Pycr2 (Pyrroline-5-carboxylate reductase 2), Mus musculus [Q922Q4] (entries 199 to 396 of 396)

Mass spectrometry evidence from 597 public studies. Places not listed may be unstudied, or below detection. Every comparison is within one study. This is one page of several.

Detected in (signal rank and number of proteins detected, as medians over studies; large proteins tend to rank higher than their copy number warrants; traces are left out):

• glomerulus  #2100 of 6100 (3 studies, 1600 to 2200)
• osteoclasts  #1600 of 3400 (1 study)
• olfactory bulb  #1600 of 3600 (3 studies, 1600 to 3100)
• liver sinusoidal endothelial cells  #2200 of 6500 (1 study)
• brain endothelial cells  #1800 of 4300 (5 studies, 1200 to 2000)
• reticulocytes  #1200 of 1900 (1 study)
• hypothalamus  #2200 of 6200 (6 studies, 1300 to 2800)
• glomeruli  #2800 of 9700 (1 study)
• spermatocytes  #2300 of 7000 (1 study)
• forebrain  #2400 of 7600 (1 study)
• thalamus  #2600 of 8800 (1 study)
• neural retina  #2200 of 6200 (2 studies, 2100 to 2300)
• small intestine  #2200 of 6000 (2 studies, 2100 to 2200)
• mast cells  #2300 of 6600 (1 study)
• adipose tissue  #2300 of 6500 (1 study)
• retina  #1900 of 4500 (9 studies, middle half 1700 to 2200)
• peritoneal mast cells  #2000 of 4700 (1 study)
• macrophages  #2200 of 5500 (2 studies, 1500 to 2800)
• diaphragm  #2300 of 6100 (1 study)
• colon  #1800 of 3700 (10 studies, middle half 1500 to 2100)
• mesangial cells  #1700 of 3500 (1 study)
• round spermatids  #2400 of 6100 (2 studies, 2000 to 2800)
• large intestine  #2600 of 7300 (1 study)
• cortical astrocytes  #2500 of 6500 (1 study)
• striatum  #2300 of 5700 (7 studies, 1200 to 3400)
• jejunum  #2500 of 6700 (2 studies, 2500 to 2600)
• embryo  #2300 of 5400 (2 studies, 1100 to 3400)
• Hoxb8-FL cells  #1600 of 2600 (1 study)
• sciatic nerve  #2500 of 6400 (5 studies, 1800 to 3300)
• visceral adipose tissue  #2500 of 6300 (2 studies, 2200 to 2800)
• kidney tubules  #2500 of 6100 (2 studies, 1900 to 3100)
• intestinal crypts  #2000 of 3800 (2 studies, 1900 to 2000)
• tendon  #1900 of 3600 (1 study)
• blood myeloid cells  #2500 of 6000 (1 study)
• activated CD4+ T cells  #2200 of 4600 (2 studies, 1700 to 2700)
• naive CD4+ T cells  #2000 of 3800 (3 studies, 1200 to 2700)
• spinal cord  #1900 of 3400 (4 studies, 1100 to 2100)
• superior mesenteric artery  #1600 of 2400 (1 study)
• B cells  #2700 of 6800 (2 studies, 1800 to 3700)
• forepaw  #2000 of 3500 (1 study)
• subcutaneous adipose tissue  #2700 of 6200 (2 studies, 2500 to 2900)
• epididymal white adipose tissue  #2600 of 5500 (2 studies, 2100 to 3000)
• back skin  #2100 of 3600 (1 study)
• brown adipose tissue  #2600 of 5300 (6 studies, 1400 to 3100)
• alveolar macrophages  #2200 of 4000 (1 study)
• cecum  #2300 of 4200 (1 study)
• cortex  #2600 of 5400 (2 studies, 1900 to 3300)
• bone marrow neutrophils  #2300 of 4100 (2 studies, 2000 to 2600)
• frontal cortex  #2700 of 5400 (2 studies, 2000 to 3300)
• circle of Willis  #2300 of 4000 (1 study)
• kidney  #2800 of 5700 (17 studies, middle half 1700 to 3600)
• granulosa cells  #2100 of 3200 (1 study)
• soleus muscle  #2600 of 4900 (4 studies, 1500 to 3500)
• aorta  #2400 of 4200 (2 studies, 2300 to 2600)
• lineage-negative bone marrow cells  #2400 of 4000 (1 study)
• mini-oocytes  #3000 of 6000 (1 study)
• hippocampal CA pyramidal cell layer  #2500 of 3800 (1 study)
• subcutaneous white adipose tissue  #3100 of 5900 (2 studies, 2900 to 3300)
• gonadal adipose tissue  #3300 of 6400 (1 study)
• blastocyst  #3000 of 5200 (2 studies, 2100 to 4000)
• right atrium  #3100 of 5500 (2 studies, 3100 to 3200)
• left atrium  #3100 of 5300 (2 studies, 3000 to 3200)
• induced regulatory T cells  #2600 of 3800 (1 study)
• hippocampal graft (Homo sapiens with Mus musculus)  #3800 of 7600 (1 study)
• liver  #3800 of 6600 (14 studies, middle half 2900 to 4300)
• ML-1 cells  #4000 of 7000 (1 study)
• hepatocytes  #4000 of 7100 (2 studies, 3800 to 4200)
• pelvis  #3900 of 6100 (1 study)
• MH22a cells  #3900 of 6300 (1 study)
• femur  #4000 of 6200 (1 study)
• forearm bone  #4300 of 6400 (1 study)

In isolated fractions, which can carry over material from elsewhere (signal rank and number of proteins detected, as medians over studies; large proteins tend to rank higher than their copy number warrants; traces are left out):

• GT1-7 cells, mitochondria  #190 of 3400 (1 study)
• small intestinal epithelial cells, membranes  #290 of 6400 (1 study)
• embryonic fibroblasts, chromatin gradient fraction 4  #220 of 1900 (1 study)
• GT1-7 cells, light organelle pellet  #320 of 3500 (1 study)
• M1 myeloid leukemia cells, cell surface  #150 of 800 (1 study)
• brown adipocytes, mitochondria  #320 of 3200 (1 study)
• bone marrow, membranes  #560 of 8500 (1 study)
• embryonic stem cells, nuclear extract  #370 of 3200 (2 studies, 270 to 460)
• hepatic stellate cells, membranes  #420 of 3900 (1 study)
• pancreas, soluble fraction  #440 of 4000 (1 study)
• B16-F10 cells, protein aggregates  #280 of 1400 (1 study)
• iKras PDAC cells, OOPS organic phase  #410 of 2600 (1 study)
• embryonic stem cells, nucleus  #640 of 5400 (2 studies, 460 to 820)
• stem cells, chromatin  #680 of 4300 (1 study)
• embryonic fibroblasts, membranes  #660 of 3700 (1 study)
• splenic dendritic cells, intracellular compartment  #420 of 1500 (1 study)
• E0771 LM2 cells, plasma membrane  #670 of 3300 (1 study)
• C2C12 cells, cytoplasm  #980 of 6900 (1 study)
• RAW264.7 cells, phagosomes  #620 of 2800 (1 study)
• brain, mitochondria  #620 of 2700 (2 studies, 500 to 740)
• frontal cortex, synaptosomes  #660 of 3000 (1 study)
• brown adipose tissue, mitochondria  #820 of 4300 (1 study)
• hippocampus, autophagic vesicles  #540 of 1800 (1 study)
• brain microvessels, microvascular fragments  #1300 of 9100 (1 study)
• pluripotent stem cells, chromatin  #1000 of 5600 (1 study)
• brain, synaptic vesicles  #850 of 3100 (1 study)
• mesothelial cells, membranes  #1200 of 6000 (1 study)
• primary myoblasts, cytoplasm  #980 of 3800 (1 study)
• embryonic stem cells, cytosol  #910 of 3300 (1 study)
• hippocampus, synaptosomes  #900 of 3000 (3 studies, 460 to 1300)
• cerebral cortex, synaptoneurosomes  #1700 of 8600 (1 study)
• retina, membranes  #1200 of 4200 (1 study)
• cerebral cortex, synaptosomes  #1800 of 8100 (1 study)
• cortical neuron soma, soma  #1500 of 5800 (1 study)
• embryonic stem cells, chromatin  #2000 of 7900 (1 study)
• striatum, synaptosomes  #2300 of 7800 (1 study)

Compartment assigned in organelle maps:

• mitochondrion  cortical neurons, liver, E14TG2a cells, RAW264.7 cells

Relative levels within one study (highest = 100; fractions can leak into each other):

• brain 100, kidney 43, liver 23
• thymus 100, lung 85, spleen 55, kidney 34
• brain 100, kidney 43, liver 35
• spleen 100, bone marrow 88, brain 78, lung 59, down to liver 14
• dorsal spinal cord 100, paw skin 74, dorsal root ganglion 55, sciatic nerve 25
• fractions of neural stem cells: nucleus 100, whole 62, cytosol 33
• fractions of 4T1 cells: blebbisomes 100, 2800 g pellet 48, motile vesicles 23, large extracellular vesicles 12, down to small extracellular vesicles 1

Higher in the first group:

• LPS + IL-4 stimulation vs naive, in primary B cells from mouse lymph nodes, activated in culture: 1.7× (n=3)
• TLR9 ligand added vs none, in wild-type B cells stimulated with anti-IgM and anti-CD40, in splenic CD23+ B cells from mice, purified and stimulated in vitro: 1.6× (n=4)
• TLR9 ligand added vs none, in Rock1 knockout B cells stimulated with anti-IgM and anti-CD40, in splenic CD23+ B cells from mice, purified and stimulated in vitro: 1.5× (n=4)
• Candida albicans infection (5 days) vs PBS injection, in flow-sorted bone marrow neutrophils of adult mice: 2.5× (n=3)
• cold (6 °C) for 24 h vs thermoneutrality (30 °C), in crude mitochondrial fraction from brown adipose tissue of adult mice: 1.5× (n=3)
• CD3/CD28 activation for 24 h vs non-stimulated, empty vector, in primary CD4+ T cells from mice transduced with an empty vector: 1.6× (n=4)
• CD3/CD28 activation for 48 h vs non-stimulated, empty vector, in primary CD4+ T cells from mice transduced with an empty vector: 1.9× (n=4)
• 72 h of epiblast-like cell induction vs untreated, in mouse embryonic stem cells (E14TG2a) differentiated towards epiblast-like cells: 2.1× (n=4)
• epiblast-like stem cells (72 h) vs 2iL ground state, in mouse E14Tg2a embryonic stem cells: 2.9× (n=3)
• 2iL to serum/LIF for 7 days vs 2iL, in mouse E14Tg2a embryonic stem cells: 1.7× (n=3)
• CHIR99021 only (PD0325901 withdrawn) for 3 days vs 2iL, in mouse E14Tg2a embryonic stem cells: 1.9× (n=3)
• mTOR inhibitor (48 h) vs untreated, in mouse E14 embryonic stem cells: 1.6× (n=3)
• muscle-specific Taz knockout vs wild type, both on high-fat control diet, in gastrocnemius muscle of adult male mice: 2.3× (n=5)
• muscle-specific Taz knockout vs wild type, both on high-fat diet with fish oil, in gastrocnemius muscle of adult male mice: 2.3× (n=4)
• COX10 knockout vs wild type, in gastrocnemius muscle of adult male mice: 1.8× (n=3)
• Ssbp1 knockout vs control, in ultrapure mitochondria isolated from hearts of 11-week-old mice: 3.7× (n=5)
• Ssbp1 knockout vs control, in ultrapure mitochondria isolated from hearts of 17-week-old mice: 4.8× (n=5)
• Polrmt knockout vs control, in Percoll-purified mitochondria from hearts of mice: 5.5× (n=9)
• Tfam knockout vs control, in Percoll-purified mitochondria from hearts of mice: quantified only in Tfam KO (n=2)
• Mterf4 knockout vs control, in Percoll-purified mitochondria from hearts of mice: quantified only in Mterf4 KO (n=4)
• Lrpprc knockout vs control, in Percoll-purified mitochondria from hearts of mice: quantified only in Lrpprc KO (n=3); this study has 2 more such comparisons
• Rbm20 P635L knock-in vs wild type, in NP-40 soluble fraction of left ventricles of 14-17 week old mice: 1.4× (n=6)
• Rbm20 R636Q knock-in vs wild type, in NP-40 soluble fraction of left ventricles of 14-17 week old mice: 1.9× (n=6)
• Lrrc58 siRNA B vs scramble siRNA, in primary hepatocytes isolated from mouse liver, cultured: 1.4× (n=5)
• high-fat diet, L-NAME and chronic hypoxia vs standard chow diet, in left ventricle of adult mice: 2.1× (n=5)
• AML1-ETO-driven vs MLL-AF9-driven leukemia, in leukemia stem cell-enriched GFP+Kit+ bone marrow cells from mice transplanted with LSK cells transduced with an oncogene: 1.8× (n=4)
• 2% cholesterol vs none, both Coasy ASO on CDAHFD, in liver of mice: 1.5× (n=6)
• hepatocyte Tsc1 knockout with RagA GTP vs wild type, in livers of adult female mice after 24 h fasting: 1.4× (n=4)
• liver-specific Lonp1 knockout vs wild type, in liver of mice: 3.6× (n=3)
• hepatocyte-specific Atg7 knockout vs control, in cytoplasmic fraction of livers from 3-month-old C57BL/6 mice: 7.6×
• Mfn2 knockout vs control, at 8 weeks, in YFP-high sorted Purkinje neurons of mice: 2.2× (n=3)
• Pkp2 conditional knockout vs control, in right ventricle of mice: 1.4× (n=5)
• high-fat diet, L-NAME and chronic hypoxia vs standard chow diet, in right ventricle of adult mice: 2.5× (n=4)
• chronic hypoxia vs standard chow diet (normoxia), in right ventricle of adult mice: 2.3× (n=4)
• chronic hypoxia added to high-fat diet and L-NAME vs high-fat diet and L-NAME alone, in right ventricle of adult mice: 2.8× (n=5)

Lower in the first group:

• 8-cell embryo vs 4-cell embryo, in mouse oocytes and preimplantation embryos: 1.6× (n=3)
• voluntary wheel running vs sedentary, male mice at ZT16, in biceps femoris muscle of young mice: 2.5× (n=3)
• CPT1 inhibitor vs none, both under mTOR inhibitor for 5 days, in single pre-implantation mouse embryos: 2× (n=4)
• Compound 27 Elovl1 inhibitor (7 days) vs vehicle, in membrane fraction of bone marrow cells from INR leukemic mice co-cultured with bone marrow endothelial cells: 1.7× (n=3)
• Usp30 knockout vs wild type, IL-2 maintained, in in vitro activated cytotoxic T lymphocytes from mouse, maintained in IL-2: 6.1× (n=4)
• Usp30 knockout vs wild type, both restimulated with anti-CD3 for 4.5 h, in in vitro activated cytotoxic T lymphocytes from mouse, maintained in IL-2: 4.8× (n=4)
• Usp30 knockout vs wild type, both restimulated with anti-CD3 for 4.5 h plus cycloheximide, in in vitro activated cytotoxic T lymphocytes from mouse, maintained in IL-2: 6.1× (n=4)
• Pam3CSK4 (100 ng/mL, 6 h) vs untreated, in immortalized bone-marrow-derived macrophages from mice: 1.5× (n=3)
• extracellular Kdo2-lipid A (1 ng/mL, 24 h) vs untreated, in immortalized bone-marrow-derived macrophages from mice: 1.5× (n=3)
• Pam3CSK4 priming then transfected Kdo2-lipid A vs untreated, in immortalized bone-marrow-derived macrophages from mice: 1.6× (n=3)
• Pam3CSK4 priming then transfected lipid IVa vs untreated, in immortalized bone-marrow-derived macrophages from mice: 2.6× (n=3)
• differentiated enterocyte-like state (Wnt inhibition with IWP-2) vs crypt-like state (Wnt stimulation with CHIR99021), in mini-gut organoids grown from mouse Lgr5+ intestinal stem cells in Matrigel: 2.1× (n=3)
• differentiated (Wnt inhibition, IWP-2) vs crypt-like (Wnt stimulation, CHIR99021), in mini-gut organoids grown in Matrigel from mouse Lgr5+ intestinal stem cells: 2.1× (n=3)
• 4 weeks vs 1 week of age, in kidney of C57BL/6J mice: 1.6× (n=10)
• 4 weeks vs 1 week of age, in liver of C57BL/6J mice: 2.2× (n=10)
• lanifibranor (30 mg/kg, 21 days) vs vehicle, in liver of female Lal-/- (lysosomal acid lipase-deficient) mice: 1.9× (n=4)
• valinomycin with oleic acid vs valinomycin alone, in mouse NIH-3T3 fibroblasts: 11× (n=3)
• 14-week-old vs 4-week-old females, in sciatic nerve of C57BL/6J mice: 1.7× (n=3)
• 4 weeks vs 1 week of age, in spleen of C57BL/6J mice: 1.5× (n=10)

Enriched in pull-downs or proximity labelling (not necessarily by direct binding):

• anti-EZH2 pull-down vs IgG control, in immunoprecipitates from the cytoplasmic fraction of mouse B16 melanoma cells: quantified only in EZH2 IP (n=3)
• Twinkle-K320E-APEX2 vs empty vector, in APEX2 proximity-labelling streptavidin pull-downs from mouse C2C12 myoblasts: 2× (n=3)
• NET RNA probe pull-down vs FLUC RNA probe pull-down, in lysates of differentiated mouse CAD cells: 9× (n=4)
• TRAK RNA probe pull-down vs FLUC RNA probe pull-down, in lysates of differentiated mouse CAD cells: 6.1× (n=4)
• HDAC1-FLAG pull-down vs control pull-down, in anti-FLAG pull-downs from mouse embryonic fibroblasts: quantified only in HDAC1-FLAG (n=4)
• ATG7(2) pull-down vs empty vector pull-down, in anti-FLAG pull-downs from Atg7 knockout mouse embryonic fibroblasts: 2.6× (n=3)
• NET RNA probe pull-down vs FLUC RNA probe pull-down, in lysates of differentiated mouse Neuro-2a cells: 6.8× (n=4)
• TRAK RNA probe pull-down vs FLUC RNA probe pull-down, in lysates of differentiated mouse Neuro-2a cells: 5.8× (n=4)
• CHD1 antibody pull-down vs IgG control pull-down, in anti-CHD1 pull-downs of crosslinked chromatin from mouse prostate adenocarcinoma epithelial cells vs anti-IgG pull-downs of crosslinked chromatin from mouse prostate adenocarcinoma epithelial cells: 130× (n=2)
• SSBP1 antibody vs PABPC1 antibody, in antibody-guided proximity-labeling pull-downs from mouse RAW264.7 macrophage cells: 3.1× (n=3)

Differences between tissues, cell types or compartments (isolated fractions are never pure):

• MoVes vs small EVs, in extracellular vesicles from mouse 4T1 breast cancer cells: 29× higher (n=3)
• MoVes vs large EVs, in extracellular vesicles from mouse 4T1 breast cancer cells: 1.7× higher (n=3)
• cerebellum vs hippocampus, males, in Mus musculus synaptic membranes: 2.4× lower (n=4)
• dorsal spinal cord vs dorsal root ganglia, in Mus musculus: 1.8× higher (n=6)
• RFP-positive vs reporter-negative cells, in FACS-sorted cells from mouse embryonic stem cell-derived gastruloids: 1.6× higher (n=3)
• kidney vs brain, in Mus musculus: 2.4× lower (n=2)
• kidney vs liver, ZT10, in Mus musculus nuclear extract: 2.9× higher (n=3)
• liver vs brain, in Mus musculus: 4.3× lower (n=2)
• liver vs brain, in Mus musculus: 2.9× lower (n=2)
• lung vs kidney, in Mus musculus: 2.2× higher (n=3)
• lung vs liver, ZT7, in Mus musculus nuclear extract: 7.8× higher (n=3)
• lung vs liver, ZT10, in Mus musculus nuclear extract: 4× higher (n=3)
• nucleus vs whole cell input, in mouse neural stem cells: 1.6× higher (n=4)
• nucleus vs cytosol, in mouse neural stem cells: 3× higher (n=4)
• outer nuclear layer vs photoreceptor segments, in control mice, in Mus musculus: 14× lower (n=6)
• right atrium vs right ventricle, in heart tissue of mice: 3.2× higher (n=3)
• exosomes vs parental cell lysate, in Mus musculus T-cell blasts: 7.2× lower (n=3)
• thymus vs spleen, in Mus musculus: 1.6× higher (n=3)